**High-fat diet in low-inflammation responders versus control diet: visceral white adipose tissue proteome in male C57BL/6 mice**

Male C57BL/6 mice ate a 60%-fat diet or a control diet for 8 weeks. Some high-fat-fed mice developed little adipose-tissue inflammation and were classed as low responders. Here their visceral white fat is compared with that of control-diet mice by data-independent acquisition mass spectrometry of the soluble protein fraction.

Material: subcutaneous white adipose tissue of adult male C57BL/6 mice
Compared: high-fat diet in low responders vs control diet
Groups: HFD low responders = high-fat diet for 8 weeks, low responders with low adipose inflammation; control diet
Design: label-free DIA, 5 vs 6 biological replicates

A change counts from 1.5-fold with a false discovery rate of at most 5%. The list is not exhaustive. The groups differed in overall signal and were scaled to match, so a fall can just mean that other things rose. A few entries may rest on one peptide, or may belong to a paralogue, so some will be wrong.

Of 5630 proteins tested, 103 were higher and 105 lower in “HFD low responders” than in “control diet”.

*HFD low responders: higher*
Estradiol 17 beta-dehydrogenase 5 (Akr1c6)	31×, 4/4 agree
Ubiquitin-conjugating enzyme E2 D1 (Ube2d1)	14×, 3/3 agree
Alpha-(1,6)-fucosyltransferase (Fut8)	11×, 4/4 agree
Transcription factor E3 (Tfe3)	5×, 3/3 agree
Leptin (Lep)	3.9×, 5/5 agree
Leukotriene C4 synthase (Ltc4s)	3.9×, 5/5 agree
Membrane progesterone receptor epsilon (Paqr9)	3.7×, 5/5 agree
Very low-density lipoprotein receptor (Vldlr)	3.5×, 5/5 agree
Tight junction protein 2 (Tjp2)	3.5×, 5/5 agree
Scaffold attachment factor B2 (Safb2)	3.1×, 3/3 agree
ERI1 exoribonuclease 3 (Eri3)	3.1×, 5/5 agree
Multiple PDZ domain protein (Mpdz)	2.9×, 5/5 agree
FMR1-interacting protein NUFIP2 (Nufip2)	2.9×, 5/5 agree
Coagulation factor IX (F9)	2.9×, 5/5 agree
Magnesium transporter NIPA1 (Nipa1)	2.8×, 4/4 agree
Coiled-coil domain-containing protein 25 (Ccdc25)	2.8×, 5/5 agree
Peroxidasin homolog (Pxdn)	2.7×, 5/5 agree
Hydroxymethylglutaryl-CoA synthase, cytoplasmic (Hmgcs1)	2.6×, 5/5 agree
Apolipoprotein C-II (Apoc2)	2.6×, 5/5 agree
Ataxin-2 (Atxn2)	2.6×, 5/5 agree
Epiplakin (Eppk1)	2.5×, 5/5 agree
Fatty acid desaturase 3 (Fads3)	2.5×, 5/5 agree
Vimentin (Vim)	2.5×, 5/5 agree
Glycerol kinase (Gk)	2.5×, 5/5 agree
Condensin complex subunit 2 (Ncaph)	2.5×, 5/5 agree
Protein YIPF5 (Yipf5)	2.4×, 5/5 agree
Dystonin (Dst)	2.4×, 5/5 agree
Ras-specific guanine nucleotide-releasing factor 2 (Rasgrf2)	2.3×, 5/5 agree
Pleckstrin homology domain-containing family M member 1 (Plekhm1)	2.3×, 4/4 agree
Monocyte to macrophage differentiation factor (Mmd)	2.3×, 5/5 agree
Fatty acid-binding protein 5 (Fabp5)	2.2×, 5/5 agree
Protein CDV3 (Cdv3)	2.2×, 5/5 agree
Cytochrome P450 4V2 (Cyp4v2)	2.2×, 5/5 agree
Long-chain-fatty-acid--CoA ligase 5 (Acsl5)	2.2×, 5/5 agree
Bcl-2-like protein 13 (Bcl2l13)	2.2×, 5/5 agree
Proton-coupled amino acid transporter 2 (Slc36a2)	2.2×, 5/5 agree
Peroxisomal multifunctional enzyme type 2 (Hsd17b4)	2.2×, 5/5 agree
Arf-GAP with Rho-GAP domain, ANK repeat and PH domain-containing protein 3 (Arap3)	2.2×, 5/5 agree
Breast cancer anti-estrogen resistance protein 1 (Bcar1)	2.1×, 5/5 agree
Long-chain-fatty-acid--CoA ligase 1 (Acsl1)	2.1×, 5/5 agree
Induced myeloid leukemia cell differentiation protein Mcl-1 homolog (Mcl1)	2.1×, 5/5 agree
Phosphatidate phosphatase LPIN2 (Lpin2)	2×, 4/4 agree
Tudor domain-containing protein 7 (Tdrd7)	2×, 5/5 agree
Dehydrogenase/reductase SDR family member 7B (Dhrs7b)	2×, 5/5 agree
Anoctamin-10 (Ano10)	2×, 5/5 agree
Translocation protein SEC63 homolog (Sec63)	2×, 5/5 agree
GTPase NRas (Nras)	2×, 5/5 agree
Inositol polyphosphate 5-phosphatase K (Inpp5k)	2×, 5/5 agree
Methylenetetrahydrofolate reductase (NADPH) (Mthfr)	2×, 4/4 agree
Tetratricopeptide repeat protein 5 (Ttc5)	1.9×, 4/4 agree
Dihydroxyacetone phosphate acyltransferase (Gnpat)	1.9×, 5/5 agree
Succinyl-CoA:3-ketoacid coenzyme A transferase 1, mitochondrial (Oxct1)	1.9×, 5/5 agree
Choline/ethanolaminephosphotransferase 1 (Cept1)	1.9×, 5/5 agree
Proteasome activator complex subunit 4 (Psme4)	1.9×, 5/5 agree
Density-regulated protein (Denr)	1.9×, 5/5 agree
ADP-ribosylation factor 2 (Arf2)	1.9×, 4/4 agree
Ferroptosis suppressor protein 1 (Aifm2)	1.9×, 5/5 agree
Heat shock 70 kDa protein 12A (Hspa12a)	1.8×, 5/5 agree
Protein FAM98A (Fam98a)	1.8×, 5/5 agree
Vesicular integral-membrane protein VIP36 (Lman2)	1.8×, 5/5 agree
E3 ubiquitin-protein ligase NEDD4-like (Nedd4l)	1.8×, 5/5 agree
Vesicle transport protein GOT1B (Golt1b)	1.8×, 5/5 agree
Peroxiredoxin-like 2A (Prxl2a)	1.8×, 5/5 agree
Tropomodulin-1 (Tmod1)	1.8×, 5/5 agree
Annexin A6 (Anxa6)	1.8×, 5/5 agree
Cysteine and glycine-rich protein 1 (Csrp1)	1.8×, 5/5 agree
Cytosolic arginine sensor for mTORC1 subunit 1 (Castor1)	1.8×, 5/5 agree
Fumarylacetoacetase (Fah)	1.7×, 5/5 agree
TBC1 domain family member 9B (Tbc1d9b)	1.7×, 5/5 agree
Immediate early response 3-interacting protein 1 (Ier3ip1)	1.7×, 5/5 agree
Calcium-regulated heat stable protein 1 (Carhsp1)	1.7×, 5/5 agree
Adenylate cyclase type 5 (Adcy5)	1.7×, 5/5 agree
Galactosylgalactosylxylosylprotein 3-beta-glucuronosyltransferase 3 (B3gat3)	1.7×, 5/5 agree
Enoyl-CoA delta isomerase 2 (Eci2)	1.7×, 5/5 agree
Ester hydrolase C11orf54 homolog (Q91V76)	1.7×, 5/5 agree
Ribosome maturation protein SBDS (Sbds)	1.7×, 5/5 agree
Adhesion G protein-coupled receptor E5 (Adgre5)	1.7×, 5/5 agree
Myosin-10 (Myh10)	1.7×, 5/5 agree
Ribose-phosphate pyrophosphokinase 1 (Prps1)	1.7×, 5/5 agree
Tubulin beta-4B chain (Tubb4b)	1.7×, 5/5 agree
Rab3 GTPase-activating protein non-catalytic subunit (Rab3gap2)	1.7×, 5/5 agree
Zinc transporter SLC39A7 (Slc39a7)	1.7×, 5/5 agree
Histone-lysine N-methyltransferase PRDM16 (Prdm16)	1.7×, 5/5 agree
Translocation protein SEC62 (Sec62)	1.7×, 5/5 agree
Peptidyl-prolyl cis-trans isomerase FKBP7 (Fkbp7)	1.7×, 5/5 agree
Phosphatidylserine lipase ABHD16A (Abhd16a)	1.7×, 5/5 agree
GTP-binding protein Rheb (Rheb)	1.7×, 5/5 agree
Peroxisomal acyl-coenzyme A oxidase 3 (Acox3)	1.6×, 5/5 agree
Rho GTPase-activating protein 18 (Arhgap18)	1.6×, 5/5 agree
Galectin-1 (Lgals1)	1.6×, 5/5 agree
Tubulin alpha-1C chain (Tuba1c)	1.6×, 5/5 agree
Centromere/kinetochore protein zw10 homolog (Zw10)	1.6×, 5/5 agree
Trans-L-3-hydroxyproline dehydratase (L3hypdh)	1.6×, 5/5 agree
Sterol carrier protein 2 (Scp2)	1.6×, 5/5 agree
Ubiquitin-ribosomal protein eS31 fusion protein (Rps27a)	1.6×, 5/5 agree
Dehydrogenase/reductase SDR family member 4 (Dhrs4)	1.6×, 5/5 agree
Mannose-1-phosphate guanylyltransferase catalytic subunit beta (Gmppb)	1.5×, 5/5 agree
Hypoxanthine-guanine phosphoribosyltransferase (Hprt1)	1.5×, 5/5 agree
Eukaryotic peptide chain release factor subunit 1 (Etf1)	1.5×, 5/5 agree
Conserved oligomeric Golgi complex subunit 5 (Cog5)	1.5×, 5/5 agree
Transmembrane protein 11, mitochondrial (Tmem11)	1.5×, 5/5 agree
Nucleosome assembly protein 1-like 1 (Nap1l1)	1.5×, 5/5 agree
Major vault protein (Mvp)	1.5×, 5/5 agree

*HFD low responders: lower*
Cytochrome P450 2F2 (Cyp2f2)	7.4×, 5/5 agree
ATP-citrate synthase (Acly)	5.8×, 5/5 agree
Thyroid hormone-inducible hepatic protein (Thrsp)	5.1×, 5/5 agree
Neutrophil cytosol factor 1 (Ncf1)	4.2×, 5/5 agree
Placenta-specific gene 8 protein (Plac8)	4.2×, 5/5 agree
Tumor necrosis factor alpha-induced protein 8-like protein 2 (Tnfaip8l2)	3.8×, 5/5 agree
CD209 antigen-like protein B (Cd209b)	3.7×, 4/4 agree
11-beta-hydroxysteroid dehydrogenase 1 (Hsd11b1)	3.5×, 5/5 agree
Sialoadhesin (Siglec1)	3.2×, 5/5 agree
Acetyl-CoA carboxylase 1 (Acaca)	3.2×, 5/5 agree
Cytochrome c oxidase subunit 1 (Mtco1)	3.1×, 5/5 agree
Protein S100-A8 (S100a8)	3×, 5/5 agree
NADH dehydrogenase [ubiquinone] iron-sulfur protein 5 (Ndufs5)	2.8×, 5/5 agree
Thiosulfate sulfurtransferase (Tst)	2.8×, 5/5 agree
Regulation of nuclear pre-mRNA domain-containing protein 1B (Rprd1b)	2.7×, 5/5 agree
Mid1-interacting protein 1 (Mid1ip1)	2.7×, 3/3 agree
Cytochrome c oxidase subunit 6B1 (Cox6b1)	2.7×, 5/5 agree
Splicing factor 3B subunit 4 (Sf3b4)	2.6×, 4/4 agree
Nuclear factor of activated T-cells, cytoplasmic 2 (Nfatc2)	2.6×, 4/4 agree
Indolethylamine N-methyltransferase (Inmt)	2.6×, 5/5 agree
Small ribosomal subunit protein bS18m (Mrps18c)	2.6×, 5/5 agree
Eosinophil cationic protein 2 (Ear2)	2.5×, 5/5 agree
Electrogenic aspartate/glutamate antiporter SLC25A12, mitochondrial (Slc25a12)	2.5×, 5/5 agree
Acetoacetyl-CoA synthetase (Aacs)	2.5×, 5/5 agree
Cysteine dioxygenase type 1 (Cdo1)	2.4×, 5/5 agree
C-type lectin domain family 10 member A (Clec10a)	2.4×, 5/5 agree
Sorting nexin-5 (Snx5)	2.4×, 5/5 agree
Mitogen-activated protein kinase 12 (Mapk12)	2.4×, 5/5 agree
Syntaxin-7 (Stx7)	2.3×, 5/5 agree
Poly [ADP-ribose] polymerase 1 (Parp1)	2.3×, 5/5 agree
Podocan (Podn)	2.3×, 5/5 agree
Mitochondrial inner membrane protein Mpv17 (Mpv17)	2.3×, 5/5 agree
Fatty acid synthase (Fasn)	2.3×, 5/5 agree
Eukaryotic translation initiation factor 4E type 3 (Eif4e3)	2.3×, 5/5 agree
Ras association domain-containing protein 2 (Rassf2)	2.2×, 5/5 agree
Eosinophil peroxidase (Epx)	2.2×, 5/5 agree
U2 small nuclear ribonucleoprotein A' (Snrpa1)	2.2×, 5/5 agree
[Pyruvate dehydrogenase (acetyl-transferring)] kinase isozyme 1, mitochondrial (Pdk1)	2.2×, 5/5 agree
Immunoglobulin heavy constant mu (Ighm)	2.2×, 5/5 agree
Hepatocyte growth factor activator serine protease (Hgfac)	2.1×, 5/5 agree
DNA replication licensing factor MCM3 (Mcm3)	2.1×, 5/5 agree
GTP-binding protein Rit1 (Rit1)	2.1×, 4/4 agree
Albumin (Alb)	2.1×, 5/5 agree
Secretory carrier-associated membrane protein 4 (Scamp4)	2.1×, 5/5 agree
Scavenger receptor cysteine-rich type 1 protein M130 (Cd163)	2.1×, 5/5 agree
Glucosamine 6-phosphate N-acetyltransferase (Gnpnat1)	2.1×, 5/5 agree
Eosinophil cationic protein 1 (Ear1)	2.1×, 5/5 agree
Progranulin (Grn)	2.1×, 5/5 agree
StAR-related lipid transfer protein 3 (Stard3)	2.1×, 5/5 agree
CD209 antigen-like protein D (Cd209d)	2×, 5/5 agree
Dynamin-1 (Dnm1)	2×, 5/5 agree
Acetyl-coenzyme A synthetase 2-like, mitochondrial (Acss1)	2×, 5/5 agree
NADPH oxidase 2 (Cybb)	2×, 4/4 agree
Acetyl-CoA carboxylase 2 (Acacb)	2×, 5/5 agree
tRNA-dihydrouridine(47) synthase [NAD(P)(+)]-like (Dus3l)	2×, 5/5 agree
Asporin (Aspn)	2×, 5/5 agree
Apolipoprotein E (Apoe)	2×, 5/5 agree
Nucleobindin-2 (Nucb2)	1.9×, 5/5 agree
Vitamin D-binding protein (Gc)	1.9×, 5/5 agree
Polypyrimidine tract-binding protein 1 (Ptbp1)	1.9×, 5/5 agree
Thrombomodulin (Thbd)	1.9×, 5/5 agree
Large ribosomal subunit protein bL21m (Mrpl21)	1.9×, 5/5 agree
Microfibril-associated glycoprotein 4 (Mfap4)	1.9×, 5/5 agree
Ribulose-phosphate 3-epimerase (Rpe)	1.9×, 5/5 agree
Glycerol-3-phosphate dehydrogenase, mitochondrial (Gpd2)	1.9×, 5/5 agree
Ribonucleoprotein PTB-binding 1 (Raver1)	1.8×, 5/5 agree
Heterogeneous nuclear ribonucleoprotein A0 (Hnrnpa0)	1.8×, 5/5 agree
NADH dehydrogenase [ubiquinone] 1 beta subcomplex subunit 3 (Ndufb3)	1.8×, 5/5 agree
HCLS1-binding protein 3 (Hs1bp3)	1.8×, 5/5 agree
Lysosomal cobalamin transport escort protein LMBD1 (Lmbrd1)	1.8×, 5/5 agree
Ectonucleotide pyrophosphatase/phosphodiesterase family member 3 (Enpp3)	1.8×, 5/5 agree
Transketolase-like protein 2 (Tktl2)	1.8×, 5/5 agree
Large ribosomal subunit protein bL9m (Mrpl9)	1.8×, 5/5 agree
Inorganic pyrophosphatase 2, mitochondrial (Ppa2)	1.8×, 5/5 agree
Alpha-adducin (Add1)	1.7×, 5/5 agree
Gamma-glutamylcyclotransferase (Ggct)	1.7×, 5/5 agree
Interleukin enhancer-binding factor 3 (Ilf3)	1.7×, 5/5 agree
Peptidyl-prolyl cis-trans isomerase FKBP5 (Fkbp5)	1.7×, 5/5 agree
Paraspeckle component 1 (Pspc1)	1.7×, 5/5 agree
DNA repair nuclease/redox regulator APEX1 (Apex1)	1.7×, 5/5 agree
UBX domain-containing protein 1 (Ubxn1)	1.7×, 5/5 agree
Glycogen phosphorylase, liver form (Pygl)	1.7×, 5/5 agree
Immunity-related GTPase family M protein 1 (Irgm1)	1.7×, 5/5 agree
Tropomodulin-3 (Tmod3)	1.7×, 5/5 agree
Galectin-3-binding protein (Lgals3bp)	1.7×, 5/5 agree
Protein arginine methyltransferase NDUFAF7, mitochondrial (Ndufaf7)	1.7×, 5/5 agree
Diphosphoinositol polyphosphate phosphohydrolase 1 (Nudt3)	1.6×, 5/5 agree
Acetyl-coenzyme A synthetase, cytoplasmic (Acss2)	1.6×, 5/5 agree
Target of Myb1 membrane trafficking protein (Tom1)	1.6×, 5/5 agree
Chemerin-like receptor 1 (Cmklr1)	1.6×, 5/5 agree
N-acylneuraminate cytidylyltransferase (Cmas)	1.6×, 5/5 agree
Heterogeneous nuclear ribonucleoprotein L (Hnrnpl)	1.6×, 5/5 agree
Guanine nucleotide-binding protein G(i) subunit alpha-3 (Gnai3)	1.6×, 5/5 agree
Splicing factor 3A subunit 3 (Sf3a3)	1.6×, 5/5 agree
Uridine-cytidine kinase 1 (Uck1)	1.6×, 5/5 agree
Heterogeneous nuclear ribonucleoprotein U-like protein 2 (Hnrnpul2)	1.6×, 5/5 agree
U1 small nuclear ribonucleoprotein C (Snrpc)	1.5×, 4/4 agree
Sideroflexin-1 (Sfxn1)	1.5×, 5/5 agree
Transketolase (Tkt)	1.5×, 5/5 agree
Pyruvate kinase PKM (Pkm)	1.5×, 5/5 agree
26S proteasome regulatory subunit 10B (Psmc6)	1.5×, 5/5 agree

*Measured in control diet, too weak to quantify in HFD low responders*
Phosphorylase b kinase regulatory subunit alpha, skeletal muscle isoform (Phka1)	5/6 replicates
Phosphorylase b kinase gamma catalytic chain, skeletal muscle/heart isoform (Phkg1)	6/6 replicates
Immunoglobulin kappa chain variable 9-120 (Igkv9-120)	5/6 replicates
Large ribosomal subunit protein mL43 (Mrpl43)	5/6 replicates

Leptin, the VLDL receptor, Hmgcs1 and glycerol kinase increase, while lipogenic enzymes (Acly, Acaca, Aacs) and Thrsp decrease, matching the general response to dietary fat. Myeloid proteins such as S100a8, Ncf1, Siglec1 and Clec10a are lower. Several respiratory-chain and mitochondrial ribosome subunits also decline.